histidine kinase (os-1), Neurospora crassa [Q1K908]

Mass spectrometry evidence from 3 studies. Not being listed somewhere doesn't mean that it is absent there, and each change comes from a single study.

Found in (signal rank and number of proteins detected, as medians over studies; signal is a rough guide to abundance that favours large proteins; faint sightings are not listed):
• conidia	rank 630 of 3600 (1 study)
• cultured cells	rank 610 of 3200 (2 studies, 420 to 790)
• mycelium	rank 650 of 3600 (1 study)